== Psma7 – Proteasome subunit alpha type-7, Rattus norvegicus ==

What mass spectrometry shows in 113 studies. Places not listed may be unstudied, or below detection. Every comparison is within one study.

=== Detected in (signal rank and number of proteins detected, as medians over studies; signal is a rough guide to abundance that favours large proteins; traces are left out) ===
- cultured neuronal cells | no. 210 of 6300 (1 study)
- PC12 cells | no. 200 of 3600 (3 studies, 150 to 400)
- thymus | no. 260 of 3800 (1 study)
- INS-1 cells | no. 300 of 5000 (1 study)
- INS-1E cells | no. 360 of 6300 (2 studies)
- oligodendrocyte precursor cells | no. 280 of 3400 (1 study)
- RCS cells | no. 300 of 3400 (1 study)
- heart primordium | no. 450 of 7200 (1 study)
- spleen | no. 280 of 2600 (1 study)
- primitive heart tube | no. 490 of 7100 (1 study)
- cardiomyocytes | no. 350 of 3500 (4 studies, 270 to 600)
- saliva | no. 110 of 360 (1 study)
- cardiac fibroblasts | no. 320 of 2800 (1 study)
- INS-1 832/13 cells | no. 370 of 3200 (1 study)
- NR8383 cells | no. 400 of 3700 (2 studies, 270 to 540)
- cerebral cortex | no. 420 of 3900 (1 study)
- cerebellum molecular layer | no. 500 of 5100 (1 study)
- cortical neurons | no. 400 of 3300 (2 studies, 350 to 450)
- astrocytes | no. 340 of 2200 (2 studies, 240 to 440)
- cochlea | no. 350 of 2000 (1 study)
- lateral septum | no. 480 of 3800 (1 study)
- right atrium | no. 600 of 5700 (1 study)
- atrial cardiomyocytes | no. 530 of 4400 (1 study)
- ovary | no. 390 of 2400 (1 study)
- left atrium | no. 620 of 5600 (1 study)
- prostate | no. 510 of 3900 (1 study)
- testis | no. 470 of 3000 (4 studies, 370 to 2700)
- cerebellar white matter | no. 620 of 4900 (1 study)
- trigeminal ganglion | no. 650 of 4800 (1 study)
- ependymal cells | no. 320 of 1100 (1 study)
- left ventricle | no. 690 of 5400 (1 study)
- skeletal muscle | no. 490 of 2600 (2 studies, 400 to 570)
- spinal cord | no. 720 of 5500 (4 studies, 440 to 1400)
- lung | no. 690 of 5100 (3 studies, 350 to 2300)
- kidney | no. 610 of 4000 (6 studies, 490 to 2400)
- liver | no. 560 of 3300 (12 studies, middle half 490 to 1000)
- glomerulus | no. 820 of 6200 (1 study)
- medial amygdala | no. 720 of 4500 (1 study)
- right ventricle | no. 610 of 3200 (2 studies, 550 to 660)
- bronchoalveolar lavage fluid | no. 360 of 1100 (1 study)
- neurointermediate lobe of pituitary | no. 940 of 7400 (2 studies, 900 to 980)
- nucleus accumbens | no. 860 of 5900 (2 studies, 800 to 920)
- brain | no. 630 of 2800 (7 studies, 520 to 1000)
- colon | no. 510 of 1800 (1 study)
- hippocampus | no. 800 of 4400 (9 studies, middle half 710 to 810)
- heart left ventricle | no. 710 of 3300 (4 studies, 550 to 800)
- kidney tubules | no. 970 of 5900 (1 study)
- submandibular gland | no. 860 of 4700 (1 study)
- muscle | no. 510 of 1400 (1 study)
- heart | no. 620 of 2100 (12 studies, middle half 550 to 650)
- R28 cells | no. 900 of 4200 (1 study)
- cardiomyocyte-neuron co-culture | no. 710 of 2500 (1 study)
- visual cortex | no. 640 of 1900 (1 study)
- NR8383 macrophages | no. 540 of 1300 (1 study)
- primary hepatocytes | no. 710 of 2200 (1 study)
- neocortex | no. 900 of 3300 (1 study)
- Sertoli cells | no. 1100 of 4400 (1 study)
- frontal cortex | no. 1300 of 5800 (2 studies, 1000 to 1600)
- medial prefrontal cortex | no. 1200 of 4500 (1 study)
- C6 cells | no. 570 of 1100 (2 studies, 420 to 720)
- bone marrow mesenchymal stromal cells | no. 1700 of 7300 (1 study)
- skin | no. 540 of 780 (1 study)
- liver microtissues | no. 580 of 880 (1 study)
- spinal dorsal horn | no. 860 of 1700 (1 study)
- heart ventricle | no. 1000 of 2100 (1 study)
- spermatocytes | no. 1700 of 4300 (1 study)
- biotube graft | no. 1100 of 1600 (1 study)
- spermatids | no. 1800 of 4200 (1 study)
- urine | no. 1200 of 1900 (1 study)

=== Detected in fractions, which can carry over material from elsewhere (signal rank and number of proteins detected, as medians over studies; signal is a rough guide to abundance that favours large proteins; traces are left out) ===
- INS-1E cells, cytoplasm | no. 170 of 6800 (1 study)
- brain, synaptic vesicles | no. 120 of 3200 (1 study)
- neonatal ventricular myocytes, culture medium | no. 76 of 620 (1 study)
- liver, microsomes | no. 370 of 5400 (1 study)
- prefrontal cortex, non-synaptic mitochondria | no. 170 of 960 (1 study)
- prefrontal cortex, synaptosol | no. 160 of 850 (1 study)
- PC12 cells, culture medium | no. 280 of 1600 (2 studies, 260 to 310)
- cultured neuronal cells, culture medium | no. 500 of 2900 (1 study)
- juxtamedullary renal cortex, depleted of abundant proteins | no. 360 of 1500 (1 study)
- prefrontal cortex, cytosol | no. 340 of 1200 (2 studies)
- outer renal cortex, depleted of abundant proteins | no. 380 of 1500 (1 study)
- hippocampus, synaptoneurosomes | no. 750 of 3800 (1 study)
- striatum, membranes | no. 680 of 2400 (1 study)
- INS-1E cells, membranes | no. 1300 of 9300 (1 study)
- L6 myoblasts, membranes | no. 1300 of 6200 (1 study)
- frontal cortex, synaptosomes | no. 1900 of 6700 (1 study)

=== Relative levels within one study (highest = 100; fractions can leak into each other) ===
- skeletal muscle 100, lung 16, kidney 16, testis 14
- fractions of INS-1E cells: cytoplasm 100, whole 37, membranes 8, nucleus 3

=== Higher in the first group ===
- membrane-enriched fraction of rat L6 myoblast cell line differentiated into myotubes | 7-day myotubes vs undifferentiated myoblasts | 1.4-fold (n=3)
- retina of Sprague Dawley rats with episcleral vein occlusion-induced elevated intraocular pressure | anti-HMGB1 antibody vs control IgG, intravitreal injection | quantified only in anti-HMGB1 (n=5)

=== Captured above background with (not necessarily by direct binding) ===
- anti-HA pull-downs from rat INS-1E cells | catalytically inactive Tent5a M1 pull-down vs uninduced control pull-down | quantified only in Tent5a M1 (n=4)
- RFP-Trap pull-downs from neonatal rat ventricular myocytes | PDE3A1-mCherry pull-down vs mCherry alone | 15-fold (n=3)

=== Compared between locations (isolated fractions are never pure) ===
- Rattus norvegicus INS-1E cells | cytoplasm vs total lysate | 2.1-fold higher (n=3)
- Rattus norvegicus INS-1E cells | membrane fraction vs total lysate | 5.3-fold lower (n=3)
- Rattus norvegicus INS-1E cells | nucleus vs total lysate | 13-fold lower (n=3)
- Rattus norvegicus | skeletal muscle vs liver, both fresh frozen | 1.5-fold lower (n=4)
- Rattus norvegicus | leg muscle vs kidney | 6.7-fold higher (n=4)